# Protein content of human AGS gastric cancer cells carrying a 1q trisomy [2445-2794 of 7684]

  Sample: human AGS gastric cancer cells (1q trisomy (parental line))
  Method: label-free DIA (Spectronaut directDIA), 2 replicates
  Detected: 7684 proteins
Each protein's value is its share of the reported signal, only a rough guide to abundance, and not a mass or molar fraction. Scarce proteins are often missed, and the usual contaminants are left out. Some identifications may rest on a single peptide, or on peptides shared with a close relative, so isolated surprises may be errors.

  SDF2L1, Stromal cell-derived factor 2-like protein 1 [Q9HCN8]: 63 ppm
  USP15, Ubiquitin carboxyl-terminal hydrolase 15 [Q9Y4E8]: 63 ppm
  UBFD1, Ubiquitin domain-containing protein UBFD1 [O14562]: 63 ppm
  MYO1E, Unconventional myosin-Ie [Q12965]: 63 ppm
  ICAM1, Intercellular adhesion molecule 1 [P05362]: 63 ppm
  ARMT1, Damage-control phosphatase ARMT1 [Q9H993]: 63 ppm
  RAD23A, UV excision repair protein RAD23 homolog A [P54725]: 63 ppm
  GEMIN5, Gem-associated protein 5 [Q8TEQ6]: 63 ppm
  HMBS, Porphobilinogen deaminase [P08397]: 63 ppm
  EPS8L1, Epidermal growth factor receptor kinase substrate 8-like protein 1 [Q8TE68]: 63 ppm
  POSTN, Periostin [Q15063]: 63 ppm
  CCS, Copper chaperone for superoxide dismutase [O14618]: 63 ppm
  SCO1, Protein SCO1 homolog, mitochondrial [O75880]: 63 ppm
  WDR12, Ribosome biogenesis protein WDR12 [Q9GZL7]: 63 ppm
  GATAD2B, Transcriptional repressor p66-beta [Q8WXI9]: 63 ppm
  EPS15L1, Epidermal growth factor receptor substrate 15-like 1 [Q9UBC2]: 63 ppm
  WDR5, WD repeat-containing protein 5 [P61964]: 63 ppm
  DCPS, m7GpppX diphosphatase [Q96C86]: 63 ppm
  MRPL27, Large ribosomal subunit protein bL27m [Q9P0M9]: 63 ppm
  LANCL2, LanC-like protein 2 [Q9NS86]: 63 ppm
  PRP4K, Serine/threonine-protein kinase PRP4 homolog [Q13523]: 63 ppm
  CDK4, Cyclin-dependent kinase 4 [P11802]: 63 ppm
  CAMSAP1, Calmodulin-regulated spectrin-associated protein 1 [Q5T5Y3]: 63 ppm
  DOCK5, Dedicator of cytokinesis protein 5 [Q9H7D0]: 63 ppm
  NHLRC2, NHL repeat-containing protein 2 [Q8NBF2]: 63 ppm
  DDB2, DNA damage-binding protein 2 [Q92466]: 63 ppm
  AMPD2, AMP deaminase 2 [Q01433]: 63 ppm
  THOC1, THO complex subunit 1 [Q96FV9]: 62 ppm
  ZNRD2, Protein ZNRD2 [O60232]: 62 ppm
  AGK, Acylglycerol kinase, mitochondrial [Q53H12]: 62 ppm
  UBTF, Nucleolar transcription factor 1 [P17480]: 62 ppm
  BABAM1, BRISC and BRCA1-A complex member 1 [Q9NWV8]: 62 ppm
  TRMT6, tRNA (adenine(58)-N(1))-methyltransferase non-catalytic subunit TRM6 [Q9UJA5]: 62 ppm
  MRPS9, Small ribosomal subunit protein uS9m [P82933]: 62 ppm
  CLIP1, CAP-Gly domain-containing linker protein 1 [P30622]: 62 ppm
  FAM91A1, Protein FAM91A1 [Q658Y4]: 62 ppm
  PRTFDC1, Phosphoribosyltransferase domain-containing protein 1 [Q9NRG1]: 62 ppm
  UAP1, UDP-N-acetylhexosamine pyrophosphorylase [Q16222]: 62 ppm
  NOP53, Ribosome biogenesis protein NOP53 [Q9NZM5]: 62 ppm
  BIN1, Myc box-dependent-interacting protein 1 [O00499]: 62 ppm
  HSPB8, Heat shock protein beta-8 [Q9UJY1]: 62 ppm
  STAM, Signal transducing adapter molecule 1 [Q92783]: 62 ppm
  LARS2, Leucine--tRNA ligase, mitochondrial [Q15031]: 62 ppm
  SARG, Specifically androgen-regulated gene protein [Q9BW04]: 62 ppm
  NDUFB3, NADH dehydrogenase [ubiquinone] 1 beta subcomplex subunit 3 [O43676]: 62 ppm
  PNO1, RNA-binding protein PNO1 [Q9NRX1]: 62 ppm
  ARAP1, Arf-GAP with Rho-GAP domain, ANK repeat and PH domain-containing protein 1 [Q96P48]: 62 ppm
  MRPS22, Small ribosomal subunit protein mS22 [P82650]: 62 ppm
  ATP6V1C1, V-type proton ATPase subunit C 1 [P21283]: 62 ppm
  ASAP1, Arf-GAP with SH3 domain, ANK repeat and PH domain-containing protein 1 [Q9ULH1]: 62 ppm
  SEH1L, Nucleoporin SEH1 [Q96EE3]: 62 ppm
  SSU72, RNA polymerase II subunit A C-terminal domain phosphatase SSU72 [Q9NP77]: 61 ppm
  GNB1L, Guanine nucleotide-binding protein subunit beta-like protein 1 [Q9BYB4]: 61 ppm
  SP100, Nuclear autoantigen Sp-100 [P23497]: 61 ppm
  NOC3L, Nucleolar complex protein 3 homolog [Q8WTT2]: 61 ppm
  METTL14, N(6)-adenosine-methyltransferase non-catalytic subunit METTL14 [Q9HCE5]: 61 ppm
  CD99, CD99 antigen [P14209]: 61 ppm
  CYTH2, Cytohesin-2 [Q99418]: 61 ppm
  ALPP, Alkaline phosphatase, placental type [P05187]: 61 ppm
  SMC3, Structural maintenance of chromosomes protein 3 [Q9UQE7]: 61 ppm
  NOL9, Polynucleotide 5'-hydroxyl-kinase NOL9 [Q5SY16]: 61 ppm
  NDUFS6, NADH dehydrogenase [ubiquinone] iron-sulfur protein 6, mitochondrial [O75380]: 61 ppm
  FBXO30, F-box only protein 30 [Q8TB52]: 61 ppm
  NECAP2, Adaptin ear-binding coat-associated protein 2 [Q9NVZ3]: 61 ppm
  SART1, U4/U6.U5 tri-snRNP-associated protein 1 [O43290]: 61 ppm
  STRIP1, Striatin-interacting protein 1 [Q5VSL9]: 61 ppm
  ATRIP, ATR-interacting protein [Q8WXE1]: 61 ppm
  ZNF706, Zinc finger protein 706 [Q9Y5V0]: 61 ppm
  LEMD2, LEM domain-containing protein 2 [Q8NC56]: 61 ppm
  NUP188, Nucleoporin NUP188 [Q5SRE5]: 61 ppm
  EPCAM, Epithelial cell adhesion molecule [P16422]: 61 ppm
  DNAJC2, DnaJ homolog subfamily C member 2 [Q99543]: 61 ppm
  MRPS11, Small ribosomal subunit protein uS11m [P82912]: 61 ppm
  PPP1R21, Protein phosphatase 1 regulatory subunit 21 [Q6ZMI0]: 61 ppm
  SELENOI, Ethanolaminephosphotransferase 1 [Q9C0D9]: 61 ppm
  UBXN7, UBX domain-containing protein 7 [O94888]: 61 ppm
  WBP11, WW domain-binding protein 11 [Q9Y2W2]: 61 ppm
  DHX16, Pre-mRNA-splicing factor ATP-dependent RNA helicase DHX16 [O60231]: 61 ppm
  NECAP1, Adaptin ear-binding coat-associated protein 1 [Q8NC96]: 61 ppm
  PEX19, Peroxisomal biogenesis factor 19 [P40855]: 61 ppm
  PDHX, Pyruvate dehydrogenase protein X component, mitochondrial [O00330]: 61 ppm
  PRKRA, Interferon-inducible double-stranded RNA-dependent protein kinase activator A [O75569]: 61 ppm
  ERGIC3, Endoplasmic reticulum-Golgi intermediate compartment protein 3 [Q9Y282]: 61 ppm
  PARP4, Protein mono-ADP-ribosyltransferase PARP4 [Q9UKK3]: 61 ppm
  MRPL41, Large ribosomal subunit protein mL41 [Q8IXM3]: 61 ppm
  OVCA2, Esterase OVCA2 [Q8WZ82]: 61 ppm
  FBLIM1, Filamin-binding LIM protein 1 [Q8WUP2]: 60 ppm
  NOC4L, Nucleolar complex protein 4 homolog [Q9BVI4]: 60 ppm
  GTF3C1, General transcription factor 3C polypeptide 1 [Q12789]: 60 ppm
  WDR6, tRNA (34-2'-O)-methyltransferase regulator WDR6 [Q9NNW5]: 60 ppm
  GTF3C4, General transcription factor 3C polypeptide 4 [Q9UKN8]: 60 ppm
  TMEM70, Transmembrane protein 70, mitochondrial [Q9BUB7]: 60 ppm
  PPP2R5C, Serine/threonine-protein phosphatase 2A 56 kDa regulatory subunit gamma isoform [Q13362]: 60 ppm
  UHRF1, E3 ubiquitin-protein ligase UHRF1 [Q96T88]: 60 ppm
  EXOC4, Exocyst complex component 4 [Q96A65]: 60 ppm
  AACS, Acetoacetyl-CoA synthetase [Q86V21]: 60 ppm
  NDRG3, Protein NDRG3 [Q9UGV2]: 60 ppm
  AP1M1, AP-1 complex subunit mu-1 [Q9BXS5]: 60 ppm
  DDR2, Discoidin domain-containing receptor 2 [Q16832]: 60 ppm
  PPP1R8, Nuclear inhibitor of protein phosphatase 1 [Q12972]: 60 ppm
  AP1S1, AP-1 complex subunit sigma-1A [P61966]: 60 ppm
  STX4, Syntaxin-4 [Q12846]: 60 ppm
  USP47, Ubiquitin carboxyl-terminal hydrolase 47 [Q96K76]: 60 ppm
  ARHGEF2, Rho guanine nucleotide exchange factor 2 [Q92974]: 60 ppm
  TRIM21, E3 ubiquitin-protein ligase TRIM21 [P19474]: 60 ppm
  NMD3, 60S ribosomal export protein NMD3 [Q96D46]: 60 ppm
  VAMP8, Vesicle-associated membrane protein 8 [Q9BV40]: 60 ppm
  SF3A2, Splicing factor 3A subunit 2 [Q15428]: 60 ppm
  ARHGAP35, Rho GTPase-activating protein 35 [Q9NRY4]: 60 ppm
  PITPNA, Phosphatidylinositol transfer protein alpha isoform [Q00169]: 60 ppm
  TMEM205, Transmembrane protein 205 [Q6UW68]: 60 ppm
  PEA15, Astrocytic phosphoprotein PEA-15 [Q15121]: 60 ppm
  SYMPK, Symplekin [Q92797]: 60 ppm
  OSBPL2, Oxysterol-binding protein-related protein 2 [Q9H1P3]: 60 ppm
  DCK, Deoxycytidine kinase [P27707]: 60 ppm
  ABHD10, Palmitoyl-protein thioesterase ABHD10, mitochondrial [Q9NUJ1]: 60 ppm
  RWDD2B, RWD domain-containing protein 2B [P57060]: 59 ppm
  PTPN23, Tyrosine-protein phosphatase non-receptor type 23 [Q9H3S7]: 59 ppm
  NAPRT, Nicotinate phosphoribosyltransferase [Q6XQN6]: 59 ppm
  STK26, Serine/threonine-protein kinase 26 [Q9P289]: 59 ppm
  SUPV3L1, ATP-dependent RNA helicase SUPV3L1, mitochondrial [Q8IYB8]: 59 ppm
  MTCH1, Mitochondrial carrier homolog 1 [Q9NZJ7]: 59 ppm
  KYNU, Kynureninase [Q16719]: 59 ppm
  NOP9, Nucleolar protein 9 [Q86U38]: 59 ppm
  LARP4, La-related protein 4 [Q71RC2]: 59 ppm
  XAB2, Pre-mRNA-splicing factor SYF1 [Q9HCS7]: 59 ppm
  IMPDH1, Inosine-5'-monophosphate dehydrogenase 1 [P20839]: 59 ppm
  PITHD1, PITH domain-containing protein 1 [Q9GZP4]: 59 ppm
  ARHGEF1, Rho guanine nucleotide exchange factor 1 [Q92888]: 59 ppm
  PCYT2, Ethanolamine-phosphate cytidylyltransferase [Q99447]: 59 ppm
  MSL3, MSL complex subunit 3 [Q8N5Y2]: 59 ppm
  POLR2D, DNA-directed RNA polymerase II subunit RPB4 [O15514]: 59 ppm
  METTL13, eEF1A lysine and N-terminal methyltransferase [Q8N6R0]: 59 ppm
  CRYBG2, Beta/gamma crystallin domain-containing protein 2 [Q8N1P7]: 59 ppm
  FARP1, FERM, ARHGEF and pleckstrin domain-containing protein 1 [Q9Y4F1]: 59 ppm
  TSG101, Tumor susceptibility gene 101 protein [Q99816]: 59 ppm
  HOOK3, Protein Hook homolog 3 [Q86VS8]: 59 ppm
  CST3, Cystatin-C [P01034]: 59 ppm
  HSPG2, Basement membrane-specific heparan sulfate proteoglycan core protein [P98160]: 59 ppm
  VWA8, von Willebrand factor A domain-containing protein 8 [A3KMH1]: 59 ppm
  MAN2B1, Lysosomal alpha-mannosidase [O00754]: 59 ppm
  YIPF4, Protein YIPF4 [Q9BSR8]: 59 ppm
  ZNFX1, NFX1-type zinc finger-containing protein 1 [Q9P2E3]: 59 ppm
  CSNK1D, Casein kinase I isoform delta [P48730]: 59 ppm
  MCU, Calcium uniporter protein, mitochondrial [Q8NE86]: 59 ppm
  YKT6, Synaptobrevin homolog YKT6 [O15498]: 59 ppm
  SMIM12, Small integral membrane protein 12 [Q96EX1]: 59 ppm
  PCDHB10/PCDHB9, Protocadherin beta-10 [Q9UN67]: 59 ppm
  CD81, CD81 antigen [P60033]: 59 ppm
  PCYT1A, Choline-phosphate cytidylyltransferase A [P49585]: 59 ppm
  PRKAR1A, cAMP-dependent protein kinase type I-alpha regulatory subunit [P10644]: 59 ppm
  CMC1, COX assembly mitochondrial protein homolog [Q7Z7K0]: 59 ppm
  TM9SF1, Transmembrane 9 superfamily member 1 [O15321]: 59 ppm
  IER3IP1, Immediate early response 3-interacting protein 1 [Q9Y5U9]: 59 ppm
  FASTKD5, FAST kinase domain-containing protein 5, mitochondrial [Q7L8L6]: 58 ppm
  CCDC9, Coiled-coil domain-containing protein 9 [Q9Y3X0]: 58 ppm
  FAM177A1, Protein FAM177A1 [Q8N128]: 58 ppm
  IRF2BP2, Interferon regulatory factor 2-binding protein 2 [Q7Z5L9]: 58 ppm
  KGD4, Alpha-ketoglutarate dehydrogenase component 4 [P82909]: 58 ppm
  NEMF, Ribosome quality control complex subunit NEMF [O60524]: 58 ppm
  HSPA1L, Heat shock 70 kDa protein 1-like [P34931]: 58 ppm
  CCDC47, PAT complex subunit CCDC47 [Q96A33]: 58 ppm
  MTA3, Metastasis-associated protein MTA3 [Q9BTC8]: 58 ppm
  LAMA5, Laminin subunit alpha-5 [O15230]: 58 ppm
  MMS19, MMS19 nucleotide excision repair protein homolog [Q96T76]: 58 ppm
  STUB1, E3 ubiquitin-protein ligase CHIP [Q9UNE7]: 58 ppm
  RALGAPA2, Ral GTPase-activating protein subunit alpha-2 [Q2PPJ7]: 58 ppm
  PTPN12, Tyrosine-protein phosphatase non-receptor type 12 [Q05209]: 58 ppm
  RPF1, Ribosome production factor 1 [Q9H9Y2]: 58 ppm
  RPP40, Ribonuclease P protein subunit p40 [O75818]: 58 ppm
  SH3GLB2, Endophilin-B2 [Q9NR46]: 58 ppm
  THOC3, THO complex subunit 3 [Q96J01]: 58 ppm
  RELA, Transcription factor p65 [Q04206]: 58 ppm
  PSME4, Proteasome activator complex subunit 4 [Q14997]: 58 ppm
  CREG1, Protein CREG1 [O75629]: 58 ppm
  SPNS1, Protein spinster homolog 1 [Q9H2V7]: 58 ppm
  DHX57, Putative ATP-dependent RNA helicase DHX57 [Q6P158]: 58 ppm
  ANKHD1, Ankyrin repeat and KH domain-containing protein 1 [Q8IWZ3]: 58 ppm
  PPP1R18, Phostensin [Q6NYC8]: 58 ppm
  UBE3A, Ubiquitin-protein ligase E3A [Q05086]: 58 ppm
  MGST2, Microsomal glutathione S-transferase 2 [Q99735]: 58 ppm
  CDC40, Pre-mRNA-processing factor 17 [O60508]: 57 ppm
  DNAJB6, DnaJ homolog subfamily B member 6 [O75190]: 57 ppm
  RAB9A, Ras-related protein Rab-9A [P51151]: 57 ppm
  DNAJC1, DnaJ homolog subfamily C member 1 [Q96KC8]: 57 ppm
  IMUP, Immortalization up-regulated protein [Q9GZP8]: 57 ppm
  DHX38, Pre-mRNA-splicing factor ATP-dependent RNA helicase PRP16 [Q92620]: 57 ppm
  FOXK1, Forkhead box protein K1 [P85037]: 57 ppm
  ORMDL2, ORM1-like protein 2 [Q53FV1]: 57 ppm
  DNMT1, DNA (cytosine-5)-methyltransferase 1 [P26358]: 57 ppm
  HMOX2, Heme oxygenase 2 [P30519]: 57 ppm
  ATP6V1F, V-type proton ATPase subunit F [Q16864]: 57 ppm
  AKT2, RAC-beta serine/threonine-protein kinase [P31751]: 57 ppm
  LZIC, Protein LZIC [Q8WZA0]: 57 ppm
  VPS45, Vacuolar protein sorting-associated protein 45 [Q9NRW7]: 57 ppm
  LAMB1, Laminin subunit beta-1 [P07942]: 57 ppm
  BCAS2, Pre-mRNA-splicing factor SPF27 [O75934]: 57 ppm
  EI24, Etoposide-induced protein 2.4 homolog [O14681]: 57 ppm
  ATP2B1, Plasma membrane calcium-transporting ATPase 1 [P20020]: 57 ppm
  ALG8, Dolichyl pyrophosphate Glc1Man9GlcNAc2 alpha-1,3-glucosyltransferase [Q9BVK2]: 57 ppm
  PTGES2, Prostaglandin E synthase 2 [Q9H7Z7]: 57 ppm
  TMBIM1, Protein lifeguard 3 [Q969X1]: 57 ppm
  WDR36, WD repeat-containing protein 36 [Q8NI36]: 57 ppm
  YTHDC1, YTH domain-containing protein 1 [Q96MU7]: 57 ppm
  PYCR2, Pyrroline-5-carboxylate reductase 2 [Q96C36]: 57 ppm
  MTX2, Metaxin-2 [O75431]: 57 ppm
  TRNT1, CCA tRNA nucleotidyltransferase 1, mitochondrial [Q96Q11]: 57 ppm
  SERPINB2, Plasminogen activator inhibitor 2 [P05120]: 57 ppm
  PEF1, Peflin [Q9UBV8]: 56 ppm
  RETSAT, All-trans-retinol 13,14-reductase [Q6NUM9]: 56 ppm
  NOP16, Nucleolar protein 16 [Q9Y3C1]: 56 ppm
  EMC6, ER membrane protein complex subunit 6 [Q9BV81]: 56 ppm
  AAAS, Aladin [Q9NRG9]: 56 ppm
  SLC27A4, Long-chain fatty acid transport protein 4 [Q6P1M0]: 56 ppm
  INTS3, Integrator complex subunit 3 [Q68E01]: 56 ppm
  METAP1, Methionine aminopeptidase 1 [P53582]: 56 ppm
  CNIH4, Protein cornichon homolog 4 [Q9P003]: 56 ppm
  HTRA2, Serine protease HTRA2, mitochondrial [O43464]: 56 ppm
  RTF1, RNA polymerase-associated protein RTF1 homolog [Q92541]: 56 ppm
  NFU1, NFU1 iron-sulfur cluster scaffold homolog, mitochondrial [Q9UMS0]: 56 ppm
  SRC, Proto-oncogene tyrosine-protein kinase Src [P12931]: 56 ppm
  POLR1D, DNA-directed RNA polymerases I and III subunit RPAC2 [P0DPB6]: 56 ppm
  VPS37B, Vacuolar protein sorting-associated protein 37B [Q9H9H4]: 56 ppm
  NEK7, Serine/threonine-protein kinase Nek7 [Q8TDX7]: 56 ppm
  DENND4C, DENN domain-containing protein 4C [Q5VZ89]: 56 ppm
  METTL1, tRNA (guanine-N(7)-)-methyltransferase [Q9UBP6]: 56 ppm
  PUM1, Pumilio homolog 1 [Q14671]: 56 ppm
  VPS16, Vacuolar protein sorting-associated protein 16 homolog [Q9H269]: 56 ppm
  HK2, Hexokinase-2 [P52789]: 56 ppm
  GSKIP, GSK3B-interacting protein [Q9P0R6]: 56 ppm
  MTHFS, 5-formyltetrahydrofolate cyclo-ligase [P49914]: 56 ppm
  NIPSNAP1, Protein NipSnap homolog 1 [Q9BPW8]: 56 ppm
  UAP1L1, UDP-N-acetylhexosamine pyrophosphorylase-like protein 1 [Q3KQV9]: 56 ppm
  RNASET2, Ribonuclease T2 [O00584]: 56 ppm
  WDFY1, WD repeat and FYVE domain-containing protein 1 [Q8IWB7]: 56 ppm
  CEBPZ, CCAAT/enhancer-binding protein zeta [Q03701]: 56 ppm
  VIRMA, Protein virilizer homolog [Q69YN4]: 56 ppm
  B4GALT1, Beta-1,4-galactosyltransferase 1 [P15291]: 56 ppm
  PSME3IP1, PSME3-interacting protein [Q9GZU8]: 56 ppm
  OSBPL9, Oxysterol-binding protein-related protein 9 [Q96SU4]: 55 ppm
  CHLSN, Protein cholesin [Q9BRJ6]: 55 ppm
  TOM1, Target of Myb1 membrane trafficking protein [O60784]: 55 ppm
  CD9, CD9 antigen [P21926]: 55 ppm
  SNAPIN, SNARE-associated protein Snapin [O95295]: 55 ppm
  WDR11, WD repeat-containing protein 11 [Q9BZH6]: 55 ppm
  AKAP1, A-kinase anchor protein 1, mitochondrial [Q92667]: 55 ppm
  MAPK12, Mitogen-activated protein kinase 12 [P53778]: 55 ppm
  GAK, Cyclin-G-associated kinase [O14976]: 55 ppm
  SCD, Stearoyl-CoA desaturase [O00767]: 55 ppm
  ABRAXAS2, BRISC complex subunit Abraxas 2 [Q15018]: 55 ppm
  RNF40, E3 ubiquitin-protein ligase BRE1B [O75150]: 55 ppm
  GNPAT, Dihydroxyacetone phosphate acyltransferase [O15228]: 55 ppm
  NDUFS7, NADH dehydrogenase [ubiquinone] iron-sulfur protein 7, mitochondrial [O75251]: 55 ppm
  UTP6, U3 small nucleolar RNA-associated protein 6 homolog [Q9NYH9]: 55 ppm
  NDUFA3, NADH dehydrogenase [ubiquinone] 1 alpha subcomplex subunit 3 [O95167]: 55 ppm
  PRSS23, Serine protease 23 [O95084]: 55 ppm
  CCN2, CCN family member 2 [P29279]: 55 ppm
  PEX14, Peroxisomal membrane protein PEX14 [O75381]: 55 ppm
  ADGB, Androglobin [Q8N7X0]: 55 ppm
  RPAP3, RNA polymerase II-associated protein 3 [Q9H6T3]: 55 ppm
  PRRC2A, Protein PRRC2A [P48634]: 55 ppm
  ARL6IP1, ADP-ribosylation factor-like protein 6-interacting protein 1 [Q15041]: 55 ppm
  MRPL46, Large ribosomal subunit protein mL46 [Q9H2W6]: 55 ppm
  NOB1, RNA-binding protein NOB1 [Q9ULX3]: 55 ppm
  MRPL44, Large ribosomal subunit protein mL44 [Q9H9J2]: 55 ppm
  FLOT2, Flotillin-2 [Q14254]: 54 ppm
  GAA, Lysosomal alpha-glucosidase [P10253]: 54 ppm
  FN3K, Fructosamine-3-kinase [Q9H479]: 54 ppm
  DNAJA3, DnaJ homolog subfamily A member 3, mitochondrial [Q96EY1]: 54 ppm
  DNTTIP2, Deoxynucleotidyltransferase terminal-interacting protein 2 [Q5QJE6]: 54 ppm
  SNRPC, U1 small nuclear ribonucleoprotein C [P09234]: 54 ppm
  TIMM13, Mitochondrial import inner membrane translocase subunit Tim13 [Q9Y5L4]: 54 ppm
  HDDC2, 5'-deoxynucleotidase HDDC2 [Q7Z4H3]: 54 ppm
  EIPR1, EARP and GARP complex-interacting protein 1 [Q53HC9]: 54 ppm
  INTS11, Integrator complex subunit 11 [Q5TA45]: 54 ppm
  DCTN4, Dynactin subunit 4 [Q9UJW0]: 54 ppm
  NPC1, NPC intracellular cholesterol transporter 1 [O15118]: 54 ppm
  CASP6, Caspase-6 [P55212]: 54 ppm
  EVPL, Envoplakin [Q92817]: 54 ppm
  PLRG1, Pleiotropic regulator 1 [O43660]: 54 ppm
  LRIF1, Ligand-dependent nuclear receptor-interacting factor 1 [Q5T3J3]: 54 ppm
  RBBP5, Retinoblastoma-binding protein 5 [Q15291]: 54 ppm
  OPLAH, 5-oxoprolinase [O14841]: 54 ppm
  PPP1R12C, Protein phosphatase 1 regulatory subunit 12C [Q9BZL4]: 54 ppm
  MORC2, ATPase MORC2 [Q9Y6X9]: 54 ppm
  MRPL28, Large ribosomal subunit protein bL28m [Q13084]: 54 ppm
  MRPS27, Small ribosomal subunit protein mS27 [Q92552]: 54 ppm
  MRPS5, Small ribosomal subunit protein uS5m [P82675]: 54 ppm
  TUBB8, Tubulin beta-8 chain [Q3ZCM7]: 54 ppm
  SDC4, Syndecan-4 [P31431]: 54 ppm
  ZMPSTE24, CAAX prenyl protease 1 homolog [O75844]: 54 ppm
  LIMD1, LIM domain-containing protein 1 [Q9UGP4]: 54 ppm
  PBK, Lymphokine-activated killer T-cell-originated protein kinase [Q96KB5]: 54 ppm
  ACAD9, Complex I assembly factor ACAD9, mitochondrial [Q9H845]: 54 ppm
  FNTA, Protein farnesyltransferase/geranylgeranyltransferase type-1 subunit alpha [P49354]: 54 ppm
  KPNA1, Importin subunit alpha-5 [P52294]: 54 ppm
  TMX2, Thioredoxin-related transmembrane protein 2 [Q9Y320]: 54 ppm
  AUP1, Lipid droplet-regulating VLDL assembly factor AUP1 [Q9Y679]: 54 ppm
  NUMB, Protein numb homolog [P49757]: 54 ppm
  SMARCB1, SWI/SNF-related matrix-associated actin-dependent regulator of chromatin subfamily B member 1 [Q12824]: 54 ppm
  NKRF, NF-kappa-B-repressing factor [O15226]: 53 ppm
  BMPR2, Bone morphogenetic protein receptor type-2 [Q13873]: 53 ppm
  MAP2K3, Dual specificity mitogen-activated protein kinase kinase 3 [P46734]: 53 ppm
  HEXIM1, Protein HEXIM1 [O94992]: 53 ppm
  KIF11, Kinesin-like protein KIF11 [P52732]: 53 ppm
  SEMA3B, Semaphorin-3B [Q13214]: 53 ppm
  YTHDF1, YTH domain-containing family protein 1 [Q9BYJ9]: 53 ppm
  CUL3, Cullin-3 [Q13618]: 53 ppm
  OSBPL10, Oxysterol-binding protein-related protein 10 [Q9BXB5]: 53 ppm
  UTP25, U3 small nucleolar RNA-associated protein 25 homolog [Q68CQ4]: 53 ppm
  ALDH6A1, Methylmalonate-semialdehyde/malonate-semialdehyde dehydrogenase [acylating], mitochondrial [Q02252]: 53 ppm
  AFG3L2, Mitochondrial inner membrane m-AAA protease component AFG3L2 [Q9Y4W6]: 53 ppm
  RNASEH2A, Ribonuclease H2 subunit A [O75792]: 53 ppm
  ATP6V0A1, V-type proton ATPase 116 kDa subunit a 1 [Q93050]: 53 ppm
  DLG1, Disks large homolog 1 [Q12959]: 53 ppm
  MRPL54, Large ribosomal subunit protein mL54 [Q6P161]: 53 ppm
  GNA13, Guanine nucleotide-binding protein subunit alpha-13 [Q14344]: 53 ppm
  UTP3, Something about silencing protein 10 [Q9NQZ2]: 53 ppm
  COMMD3, COMM domain-containing protein 3 [Q9UBI1]: 53 ppm
  AGL, Glycogen debranching enzyme [P35573]: 53 ppm
  CLPB, Mitochondrial disaggregase [Q9H078]: 53 ppm
  RNASEH2C, Ribonuclease H2 subunit C [Q8TDP1]: 53 ppm
  MAIP1, m-AAA protease-interacting protein 1, mitochondrial [Q8WWC4]: 53 ppm
  LPCAT1, Lysophosphatidylcholine acyltransferase 1 [Q8NF37]: 53 ppm
  POFUT1, GDP-fucose protein O-fucosyltransferase 1 [Q9H488]: 53 ppm
  CHPF, Chondroitin sulfate synthase 2 [Q8IZ52]: 53 ppm
  PDLIM2, PDZ and LIM domain protein 2 [Q96JY6]: 53 ppm
  FAHD2A, Oxaloacetate tautomerase FAHD2A, mitochondrial [Q96GK7]: 53 ppm
  RALGAPB, Ral GTPase-activating protein subunit beta [Q86X10]: 53 ppm
  LRCH1, Leucine-rich repeat and calponin homology domain-containing protein 1 [Q9Y2L9]: 52 ppm
  C6orf132, Uncharacterized protein C6orf132 [Q5T0Z8]: 52 ppm
  CHMP3, Charged multivesicular body protein 3 [Q9Y3E7]: 52 ppm
  ALCAM, CD166 antigen [Q13740]: 52 ppm
  NELFE, Negative elongation factor E [P18615]: 52 ppm
  ALG5, Dolichyl-phosphate beta-glucosyltransferase [Q9Y673]: 52 ppm
  ARGLU1, Arginine and glutamate-rich protein 1 [Q9NWB6]: 52 ppm
  ITGA5, Integrin alpha-5 [P08648]: 52 ppm
  CASP7, Caspase-7 [P55210]: 52 ppm
  SACM1L, Phosphatidylinositol-3-phosphatase SAC1 [Q9NTJ5]: 52 ppm
  LAMC2, Laminin subunit gamma-2 [Q13753]: 52 ppm
  MCMBP, Mini-chromosome maintenance complex-binding protein [Q9BTE3]: 52 ppm
  DDX50, ATP-dependent RNA helicase DDX50 [Q9BQ39]: 52 ppm
  MIX23, Protein MIX23 [Q4VC31]: 52 ppm
  TACC1, Transforming acidic coiled-coil-containing protein 1 [O75410]: 52 ppm
  FNDC3A, Fibronectin type-III domain-containing protein 3A [Q9Y2H6]: 52 ppm
  TRIM4, E3 ubiquitin-protein ligase TRIM4 [Q9C037]: 52 ppm
  NBEAL2, Neurobeachin-like protein 2 [Q6ZNJ1]: 52 ppm
  ATP2B4, Plasma membrane calcium-transporting ATPase 4 [P23634]: 52 ppm
  RHOT2, Mitochondrial Rho GTPase 2 [Q8IXI1]: 52 ppm
  RDH13, Retinol dehydrogenase 13 [Q8NBN7]: 52 ppm